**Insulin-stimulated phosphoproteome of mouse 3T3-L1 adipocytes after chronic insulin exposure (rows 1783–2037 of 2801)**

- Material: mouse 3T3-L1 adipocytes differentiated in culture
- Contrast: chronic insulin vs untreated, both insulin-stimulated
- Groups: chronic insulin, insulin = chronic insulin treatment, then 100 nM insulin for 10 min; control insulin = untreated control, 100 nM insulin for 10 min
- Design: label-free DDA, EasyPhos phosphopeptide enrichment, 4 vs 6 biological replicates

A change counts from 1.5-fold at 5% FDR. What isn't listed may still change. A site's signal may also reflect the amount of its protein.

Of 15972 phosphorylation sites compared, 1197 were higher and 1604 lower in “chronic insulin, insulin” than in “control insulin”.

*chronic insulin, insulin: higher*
- Slain2 S324 – SLAIN motif-containing protein 2 [Q8CI08] | 1.7x
- Tgfb1i1 S186 – Transforming growth factor beta-1-induced transcript 1 protein [Q62219] | 1.7x
- Mbd2 S410 – Methyl-CpG-binding domain protein 2 [Q9Z2E1] | 1.7x
- Srsf10 S131 – Serine/arginine-rich splicing factor 10 [Q9R0U0] | 1.7x
- Srsf10 S133 – Serine/arginine-rich splicing factor 10 [Q9R0U0] | 1.7x
- Rubcn S412 – Run domain Beclin-1-interacting and cysteine-rich domain-containing protein [Q80U62] | 1.7x
- Bclaf1 S25 – Bcl-2-associated transcription factor 1 [Q8K019] | 1.7x
- Spindoc S252 – Spindlin interactor and repressor of chromatin-binding protein [Q05AH6] | 1.7x
- Spindoc S249 – Spindlin interactor and repressor of chromatin-binding protein [Q05AH6] | 1.7x
- Gpbp1l1 T353 – Vasculin-like protein 1 [Q6NZP2] | 1.7x
- Stim1 S575 – Stromal interaction molecule 1 [P70302] | 1.7x
- Bclaf1 S27 – Bcl-2-associated transcription factor 1 [Q8K019] | 1.7x
- Bud13 T222 and/or S226 – BUD13 homolog [Q8R149] | 1.7x
- Lsm14a S216 – Protein LSM14 homolog A [Q8K2F8] | 1.7x
- Lsm14a S192 – Protein LSM14 homolog A [Q8K2F8] | 1.7x
- Irx5 S236 – Iroquois-class homeodomain protein IRX-5 [Q9JKQ4] | 1.7x
- Pcdh7 S989 – Protocadherin 7 [A0A0A6YY83] | 1.7x
- Bclaf1 S23 – Bcl-2-associated transcription factor 1 [Q8K019] | 1.7x
- Lats1 S204 – Serine/threonine-protein kinase LATS1 [Q8BYR2] | 1.7x
- Pcm1 S121 – Pericentriolar material 1 protein [Q9R0L6] | 1.7x
- Mrtfb S839 – Myocardin-related transcription factor B [P59759] | 1.7x
- Gng12 S10 – Guanine nucleotide-binding protein G(I)/G(S)/G(O) subunit gamma-12 [Q9DAS9] | 1.7x
- Arhgap23 T681 – Rho GTPase-activating protein 23 [Q69ZH9] | 1.7x
- Rps10 S146 – Small ribosomal subunit protein eS10 [P63325] | 1.7x
- Nudc T108 – Nuclear migration protein nudC [O35685] | 1.7x
- Rcor1 S254 – REST corepressor 1 [Q8CFE3] | 1.7x
- Tpm4 S170 – Tropomyosin alpha-4 chain [Q6IRU2] | 1.7x
- Ubap2l S474 – Ubiquitin-associated protein 2-like [Q80X50] | 1.7x
- Atxn2l S109 – Ataxin-2-like protein [Q7TQH0] | 1.7x
- Map4 S914 – Microtubule-associated protein 4 [P27546] | 1.7x
- Atxn2 S832 – Ataxin-2 [O70305] | 1.7x
- Wnk1 S2007 – Serine/threonine-protein kinase WNK1 [P83741] | 1.7x
- Trip10 S298 – Cdc42-interacting protein 4 [Q8CJ53] | 1.7x
- Atxn2l S597 – Ataxin-2-like protein [Q7TQH0] | 1.7x
- Tnks1bp1 S1611 and/or S1612 – 182 kDa tankyrase-1-binding protein [P58871] | 1.7x
- Ccdc85c S247 – Coiled-coil domain-containing protein 85C [E9Q6B2] | 1.7x
- Tbx2 T367 – T-box transcription factor TBX2 [Q60707] | 1.7x
- Plekha6 S901 – Pleckstrin homology domain-containing family A member 6 [Q7TQG1] | 1.7x
- Nufip2 S570 – FMR1-interacting protein NUFIP2 [Q5F2E7] | 1.7x
- Sipa1l2 S1406 – Signal-induced proliferation-associated 1-like protein 2 [Q80TE4] | 1.6x
- Prrc2b S621 – Protein PRRC2B [Q7TPM1] | 1.6x
- Zc3h18 S75 – Zinc finger CCCH domain-containing protein 18 [Q0P678] | 1.6x
- Tgoln1 S28 – Trans-Golgi network integral membrane protein 1 [Q62313] | 1.6x
- Bcl9l S21 and/or S25 – B-cell CLL/lymphoma 9-like protein [Q67FY2] | 1.6x
- Fnbp4 S19 – Formin-binding protein 4 [Q6ZQ03] | 1.6x
- Sh3pxd2a S1034 – SH3 and PX domain-containing protein 2A [O89032] | 1.6x
- Ccdc9b T496 – Coiled-coil domain-containing protein 9B [A3KGF9] | 1.6x
- Pcm1 S645 – Pericentriolar material 1 protein [Q9R0L6] | 1.6x
- Pdap1 S48 – 28 kDa heat- and acid-stable phosphoprotein [Q3UHX2] | 1.6x
- Znf219 T699 – Zinc finger protein 219 [Q6IQX8] | 1.6x
- Pbx2 S330 – Pre-B-cell leukemia transcription factor 2 [O35984] | 1.6x
- Foxo1 S316 – Forkhead box protein O1 [Q9R1E0] | 1.6x
- Mfap1a/Mfap1b S52 and/or S53 – Microfibrillar-associated protein 1A [C0HKD8] | 1.6x
- G3bp1 S231 – Ras GTPase-activating protein-binding protein 1 [P97855] | 1.6x
- Carhsp1 S31 and/or S33 – Calcium-regulated heat stable protein 1 [Q9CR86] | 1.6x
- Akt1s1 S88 and/or S92 – Proline-rich AKT1 substrate 1 [Q9D1F4] | 1.6x
- Prkar1a S77 – cAMP-dependent protein kinase type I-alpha regulatory subunit [Q9DBC7] | 1.6x
- Lysmd1 Y190 – LysM and putative peptidoglycan-binding domain-containing protein 1 [Q9D0E3] | 1.6x
- Npat S1249 – Protein NPAT [Q8BMA5] | 1.6x
- Ahnak S5504 – AHNAK nucleoprotein [E9Q616] | 1.6x
- Sipa1l2 S1245 – Signal-induced proliferation-associated 1-like protein 2 [Q80TE4] | 1.6x
- Slc4a4 S65 – Electrogenic sodium bicarbonate cotransporter 1 [O88343] | 1.6x
- Wbp11 S237 – WW domain-binding protein 11 [Q923D5] | 1.6x
- Ahnak S5623 – AHNAK nucleoprotein [E9Q616] | 1.6x
- Cdkn1b S178 – Cyclin-dependent kinase inhibitor 1B [P46414] | 1.6x
- Tbx2 S652 and/or S656 – T-box transcription factor TBX2 [Q60707] | 1.6x
- Adam17 S794 – Disintegrin and metalloproteinase domain-containing protein 17 [Q9Z0F8] | 1.6x
- Bud13 T196 and/or S200 – BUD13 homolog [Q8R149] | 1.6x
- Stip1 S16 – Stress-induced-phosphoprotein 1 [Q60864] | 1.6x
- Zc3h18 S847 – Zinc finger CCCH domain-containing protein 18 [Q0P678] | 1.6x
- Ncbp3 S563 – Nuclear cap-binding protein subunit 3 [Q8BZR9] | 1.6x
- Ptpn12 S673 – Tyrosine-protein phosphatase non-receptor type 12 [P35831] | 1.6x
- Eif3g S42 – Eukaryotic translation initiation factor 3 subunit G [Q9Z1D1] | 1.6x
- Prrc2c S853 – Protein PRRC2C [Q3TLH4] | 1.6x
- Npm1 S70 – Nucleophosmin [Q61937] | 1.6x
- Vim S339 – Vimentin [P20152] | 1.6x
- MGI:2385132 T73 – Splicing factor C9orf78 homolog [Q3TQI7] | 1.6x
- Pxn S258 – Paxillin [Q8VI36] | 1.6x
- Acin1 S454 – Apoptotic chromatin condensation inducer in the nucleus [Q9JIX8] | 1.6x
- Mxra7 S118 – Matrix-remodeling-associated protein 7 [Q9CZH7] | 1.6x
- Eps15 S816 – Epidermal growth factor receptor substrate 15 [P42567] | 1.6x
- Bcl9l S118 – B-cell CLL/lymphoma 9-like protein [Q67FY2] | 1.6x
- Lsm14a S183 – Protein LSM14 homolog A [Q8K2F8] | 1.6x
- Prkar1a S83 – cAMP-dependent protein kinase type I-alpha regulatory subunit [Q9DBC7] | 1.6x
- Micall1 S647 – MICAL-like protein 1 [Q8BGT6] | 1.6x
- Tjp2 S968 – Tight junction protein 2 [Q9Z0U1] | 1.6x
- Map4 S798 – Microtubule-associated protein 4 [P27546] | 1.6x
- Alkbh5 Y72 – RNA demethylase ALKBH5 [Q3TSG4] | 1.6x
- Phldb1 T524 – Pleckstrin homology-like domain family B member 1 [Q6PDH0] | 1.6x
- Tnks1bp1 S866 – 182 kDa tankyrase-1-binding protein [P58871] | 1.6x
- Akap11 S244 [E9Q774] | 1.6x
- Pdia6 S428 – Protein disulfide-isomerase A6 [Q922R8] | 1.6x
- Cep135 T637 – Centrosomal protein of 135 kDa [Q6P5D4] | 1.6x
- Foxs1 S138 – Forkhead box protein S1 [Q61574] | 1.6x
- Tgif1 S157 and/or S162 – Homeobox protein TGIF1 [P70284] | 1.6x
- Zdhhc5 S684 – Palmitoyltransferase ZDHHC5 [Q8VDZ4] | 1.6x
- Synpo S227 and/or S230 – Synaptopodin [Q8CC35] | 1.6x
- Micall1 S651 – MICAL-like protein 1 [Q8BGT6] | 1.6x
- Tmpo T74 – Lamina-associated polypeptide 2, isoforms alpha/zeta [Q61033] | 1.6x
- Safb2 S95 – Scaffold attachment factor B2 [Q80YR5] | 1.6x
- Ppp1r9b S192 – Neurabin-2 [Q6R891] | 1.6x
- Tfpt S167 – TCF3 fusion partner homolog [Q3U1J1] | 1.6x
- Vamp4 S30 – Vesicle-associated membrane protein 4 [O70480] | 1.6x
- Arhgap23 S683 – Rho GTPase-activating protein 23 [Q69ZH9] | 1.6x
- Tnks1bp1 S602 – 182 kDa tankyrase-1-binding protein [P58871] | 1.6x
- Csnk2b S209 – Casein kinase II subunit beta [P67871] | 1.6x
- Maml1 S45 – Mastermind-like protein 1 [Q6T264] | 1.6x
- Cobll1 S897 – Cordon-bleu protein-like 1 [Q3UMF0] | 1.6x
- Fip1l1 S479 – Pre-mRNA 3'-end-processing factor FIP1 [Q9D824] | 1.6x
- Slbp S7 – Histone RNA hairpin-binding protein [P97440] | 1.6x
- Filip1l S789 – Filamin A-interacting protein 1-like [Q6P6L0] | 1.6x
- Bud13 T183 and/or S187 – BUD13 homolog [Q8R149] | 1.6x
- Rybp S99 – RING1 and YY1-binding protein [Q8CCI5] | 1.6x
- Irf2bp2 S343 – Interferon regulatory factor 2-binding protein 2 [E9Q1P8] | 1.6x
- Znf106 S1040 – Zinc finger protein 106 [O88466] | 1.6x
- Znf106 S1041 – Zinc finger protein 106 [O88466] | 1.6x
- Cep85 S16 – Centrosomal protein of 85 kDa [Q8BMK0] | 1.6x
- Tnks1bp1 S1290 – 182 kDa tankyrase-1-binding protein [P58871] | 1.6x
- Rnf113a2 S253 – Ring finger protein 113A2 [Q14B01] | 1.6x
- Gmip S440 – GEM-interacting protein [Q6PGG2] | 1.6x
- Per1 S704 – Period circadian protein homolog 1 [O35973] | 1.6x
- Mprip S976 – Myosin phosphatase Rho-interacting protein [P97434] | 1.6x
- Cast S518 – Calpastatin [P51125] | 1.6x
- Acin1 S655 – Apoptotic chromatin condensation inducer in the nucleus [Q9JIX8] | 1.6x
- Pxn S130 – Paxillin [Q8VI36] | 1.6x
- Acin1 S657 – Apoptotic chromatin condensation inducer in the nucleus [Q9JIX8] | 1.6x
- Lysmd1 S193 – LysM and putative peptidoglycan-binding domain-containing protein 1 [Q9D0E3] | 1.6x

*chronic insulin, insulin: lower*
- Igf1r Y1163 – Insulin-like growth factor 1 receptor [Q60751] | 2.3x
- Tns2 S1087 – Tensin-2 [Q8CGB6] | 2.3x
- Cep55 S428 – Centrosomal protein of 55 kDa [Q8BT07] | 2.3x
- Rreb1 S161 – Ras-responsive element-binding protein 1 [Q3UH06] | 2.3x
- Setd1b S1678 – Histone-lysine N-methyltransferase SETD1B [Q8CFT2] | 2.3x
- Stx18 S180 – Syntaxin-18 [Q8VDS8] | 2.3x
- Cct8 S537 – T-complex protein 1 subunit theta [P42932] | 2.3x
- Msh6 S14 – DNA mismatch repair protein Msh6 [P54276] | 2.3x
- Tns2 S832 – Tensin-2 [Q8CGB6] | 2.3x
- Zc3h7b S400 – Zinc finger CCCH type containing 7B [F8VPP8] | 2.2x
- Add1 T610 – Alpha-adducin [Q9QYC0] | 2.2x
- Sec31a S801 – Protein transport protein Sec31A [Q3UPL0] | 2.2x
- Relch S422 – RAB11-binding protein RELCH [Q148V7] | 2.2x
- Dr1 S105 – Protein Dr1 [Q91WV0] | 2.2x
- Irs2 S1151 – Insulin receptor substrate 2 [P81122] | 2.2x
- Fchsd2 Y659 – F-BAR and double SH3 domains protein 2 [Q3USJ8] | 2.2x
- Zc3h14 S390 – Zinc finger CCCH domain-containing protein 14 [Q8BJ05] | 2.2x
- Nfx1 S81 – Transcriptional repressor NF-X1 [B1AY10] | 2.2x
- Gatad2b S335 – Transcriptional repressor p66-beta [Q8VHR5] | 2.2x
- Ppp1r3d S25 – Protein phosphatase 1 regulatory subunit [A2AJW4] | 2.2x
- Srcap T588 – Snf2-related CREBBP activator protein [A0A087WQ44] | 2.2x
- Pdcd4 T93 – Programmed cell death protein 4 [Q61823] | 2.2x
- Ahnak S4906 – AHNAK nucleoprotein [E9Q616] | 2.2x
- Inpp5e S89 – Phosphatidylinositol polyphosphate 5-phosphatase type IV [Q9JII1] | 2.2x
- Szt2 S718 – KICSTOR complex protein SZT2 [A2A9C3] | 2.2x
- Pitpnm2 S630 – Membrane-associated phosphatidylinositol transfer protein 2 [Q6ZPQ6] | 2.2x
- Bcr S461 – Breakpoint cluster region protein [Q6PAJ1] | 2.2x
- Itpr1 S1755 – Inositol 1,4,5-trisphosphate-gated calcium channel ITPR1 [P11881] | 2.2x
- Htatsf1 S613 – 17S U2 SnRNP complex component HTATSF1 [Q8BGC0] | 2.2x
- Nipbl S872 – Nipped-B-like protein [Q6KCD5] | 2.2x
- Tjp1 Y389 – Tight junction protein 1 [P39447] | 2.2x
- Vps13d S2435 – Vacuolar protein sorting 13D [B1ART2] | 2.2x
- Nipbl S2484 and/or S2485 and/or S2487 – Nipped-B-like protein [Q6KCD5] | 2.2x
- Cpsf7 S205 – Cleavage and polyadenylation specificity factor subunit 7 [Q8BTV2] | 2.2x
- Cped1 S561 – Cadherin-like and PC-esterase domain containing 1 [B2RX70] | 2.2x
- Eif4b T506 – Eukaryotic translation initiation factor 4B [Q8BGD9] | 2.2x
- Adrb3 S250 – Beta-3 adrenergic receptor [P25962] | 2.2x
- Plin4 S1136 – Perilipin-4 [O88492] | 2.2x
- Map4k3 S398 – Mitogen-activated protein kinase kinase kinase kinase 3 [Q99JP0] | 2.2x
- Phf2 Y898 – Lysine-specific demethylase PHF2 [Q9WTU0] | 2.2x
- Rptor S722 – Regulatory-associated protein of mTOR [Q8K4Q0] | 2.2x
- Wiz S1370 – Protein Wiz [O88286] | 2.2x
- Lrrc8d S247 – Volume-regulated anion channel subunit LRRC8D [Q8BGR2] | 2.2x
- Ncbp1 S7 – Nuclear cap-binding protein subunit 1 [Q3UYV9] | 2.2x
- Pdcd11 S1468 – Protein RRP5 homolog [Q6NS46] | 2.2x
- Zfr S1054 – Zinc finger RNA-binding protein [O88532] | 2.2x
- Wdr59 S361 – GATOR2 complex protein WDR59 [Q8C0M0] | 2.2x
- Irs1 Y983 – Insulin receptor substrate 1 [P35569] | 2.2x
- Cep170b S882 – Centrosomal protein of 170 kDa protein B [Q80U49] | 2.2x
- Bcl9 S916 – B-cell CLL/lymphoma 9 protein [Q9D219] | 2.2x
- Usp24 S1296 – Ubiquitin carboxyl-terminal hydrolase 24 [B1AY13] | 2.2x
- Nfia S281 – Nuclear factor 1 A-type [Q02780] | 2.2x
- Irs2 S362 – Insulin receptor substrate 2 [P81122] | 2.2x
- Cpeb3 S197 – Cytoplasmic polyadenylation element-binding protein 3 [Q7TN99] | 2.2x
- Tut4 S176 – Terminal uridylyltransferase 4 [B2RX14] | 2.2x
- Atg2b S496 – Autophagy-related protein 2 homolog B [Q80XK6] | 2.2x
- Ripk1 S313 – Receptor-interacting serine/threonine-protein kinase 1 [Q60855] | 2.2x
- Daxx S515 – Death domain-associated protein 6 [O35613] | 2.2x
- Chd2 S1800 – Chromodomain-helicase-DNA-binding protein 2 [E9PZM4] | 2.1x
- Atg16l1 S269 – Autophagy-related protein 16-1 [Q8C0J2] | 2.1x
- Acly S455 – ATP-citrate synthase [Q91V92] | 2.1x
- Ogdh S159 – 2-oxoglutarate dehydrogenase complex component E1 [Q60597] | 2.1x
- Ubap2l S436 – Ubiquitin-associated protein 2-like [Q80X50] | 2.1x
- Ppp6r1 S739 – Serine/threonine-protein phosphatase 6 regulatory subunit 1 [Q7TSI3] | 2.1x
- Dennd1b S633 – DENN domain-containing protein 1B [Q3U1T9] | 2.1x
- Ep400 S735 – E1A-binding protein p400 [Q8CHI8] | 2.1x
- Cavin1 Y310 – Caveolae-associated protein 1 [O54724] | 2.1x
- Akap11 S448 [E9Q774] | 2.1x
- Rbm14 S618 – RNA-binding protein 14 [Q8C2Q3] | 2.1x
- Tns1 T166 – Tensin-1 [E9Q0S6] | 2.1x
- Ldlrap1 S198 – Low density lipoprotein receptor adapter protein 1 [Q8C142] | 2.1x
- Ttc1 S30 – Tetratricopeptide repeat protein 1 [Q91Z38] | 2.1x
- Ncor2 S57 – Nuclear receptor corepressor 2 [Q9WU42] | 2.1x
- Kmt2d S2299 – Histone-lysine N-methyltransferase 2D [Q6PDK2] | 2.1x
- Zc3hav1 S273 – Zinc finger CCCH-type antiviral protein 1 [Q3UPF5] | 2.1x
- Phf20l1 S368 – PHD finger protein 20-like protein 1 [Q8CCJ9] | 2.1x
- Cast S303 – Calpastatin [P51125] | 2.1x
- Ube4b S31 – Ubiquitin conjugation factor E4 B [Q9ES00] | 2.1x
- Eif4ebp1 S82 – Eukaryotic translation initiation factor 4E-binding protein 1 [Q60876] | 2.1x
- Gab2 S532 – GRB2-associated-binding protein 2 [Q9Z1S8] | 2.1x
- Tns2 S915 – Tensin-2 [Q8CGB6] | 2.1x
- Tns1 S867 – Tensin-1 [E9Q0S6] | 2.1x
- Farp1 S373 – FERM, ARHGEF and pleckstrin domain-containing protein 1 [F8VPU2] | 2.1x
- Znrf2 S141 and/or S147 – E3 ubiquitin-protein ligase ZNRF2 [Q71FD5] | 2.1x
- Exoc2 S432 – Exocyst complex component 2 [Q9D4H1] | 2.1x
- Prrc2a S454 – Protein PRRC2A [Q7TSC1] | 2.1x
- Ehbp1l1 S1444 – EH domain-binding protein 1-like protein 1 [Q99MS7] | 2.1x
- Usp6nl Y549 – USP6 N-terminal-like protein [Q80XC3] | 2.1x
- Tp53bp1 S368 – TP53-binding protein 1 [P70399] | 2.1x
- Kat7 S104 – Histone acetyltransferase KAT7 [Q5SVQ0] | 2.1x
- Mdh1 S333 – Malate dehydrogenase, cytoplasmic [P14152] | 2.1x
- Ndel1 S215 and/or T219 – Nuclear distribution protein nudE-like 1 [Q9ERR1] | 2.1x
- Clasp2 S531 – CLIP-associating protein 2 [Q8BRT1] | 2.1x
- Rilpl1 S13 – RILP-like protein 1 [Q9JJC6] | 2.1x
- Ubxn1 S200 – UBX domain-containing protein 1 [Q922Y1] | 2.1x
- Afdn S216 – Afadin [Q9QZQ1] | 2.1x
- Bptf S585 – Bromodomain PHD finger transcription factor [A2A654] | 2.1x
- Gorasp2 T225 – Golgi reassembly-stacking protein 2 [Q99JX3] | 2.1x
- Gorasp2 T222 – Golgi reassembly-stacking protein 2 [Q99JX3] | 2.1x
- Rnf113a1 S6 – Ring finger protein 113A1 [Q8R3P8] | 2.1x
- Plcb3 S1105 – 1-phosphatidylinositol 4,5-bisphosphate phosphodiesterase beta-3 [P51432] | 2.1x
- Anks1a S903 – Ankyrin repeat and SAM domain-containing protein 1A [P59672] | 2.1x
- Acap2 S387 – Arf-GAP with coiled-coil, ANK repeat and PH domain-containing protein 2 [Q6ZQK5] | 2.1x
- Son S2038 and/or T2040 – Protein SON [Q9QX47] | 2.1x
- Plin1 S81 – Perilipin-1 [Q8CGN5] | 2.1x
- Zbed3 S201 – Zinc finger BED domain-containing protein 3 [Q9D0L1] | 2.1x
- Numa1 T1982 – Nuclear mitotic apparatus protein 1 [E9Q7G0] | 2.1x
- Irs2 S66 – Insulin receptor substrate 2 [P81122] | 2.1x
- Epb41l1 S544 – Band 4.1-like protein 1 [Q9Z2H5] | 2.1x
- Sik2 S534 – Serine/threonine-protein kinase SIK2 [Q8CFH6] | 2.1x
- Phf2 S899 – Lysine-specific demethylase PHF2 [Q9WTU0] | 2.1x
- Rai1 S687 – Retinoic acid-induced protein 1 [Q61818] | 2.1x
- Tbc1d2 S914 – TBC1 domain family member 2A [B1AVH7] | 2.1x
- Tacc2 T521 – Transforming acidic coiled-coil-containing protein 2 [Q9JJG0] | 2.1x
- Arhgef12 S341 – Rho guanine nucleotide exchange factor 12 [Q8R4H2] | 2.1x
- Zc3h13 S1305 – Zinc finger CCCH domain-containing protein 13 [E9Q784] | 2.1x
- Arhgef17 T170 – Rho guanine nucleotide exchange factor 17 [Q80U35] | 2.1x
- Gapvd1 S1017 – GTPase-activating protein and VPS9 domain-containing protein 1 [Q6PAR5] | 2.1x
- Srrm2 S248 – Serine/arginine repetitive matrix protein 2 [Q8BTI8] | 2.1x
- Pfkl S775 – ATP-dependent 6-phosphofructokinase, liver type [P12382] | 2.1x
- Bcl9l S951 – B-cell CLL/lymphoma 9-like protein [Q67FY2] | 2.1x
- Xpc S875 and/or S876 – DNA repair protein complementing XP-C cells homolog [P51612] | 2.1x
- Nrip1 S531 – Nuclear receptor-interacting protein 1 [Q8CBD1] | 2.1x
- Ercc4 S363 – DNA repair endonuclease XPF [Q9QZD4] | 2.1x
- Sh3pxd2a S643 – SH3 and PX domain-containing protein 2A [O89032] | 2.1x
- Arl6ip6 S80 – ADP-ribosylation factor-like protein 6-interacting protein 6 [Q8BH07] | 2.1x
- Ptpn21 S777 – Tyrosine-protein phosphatase non-receptor type 21 [Q62136] | 2.1x
- Ubap2l T439 – Ubiquitin-associated protein 2-like [Q80X50] | 2.1x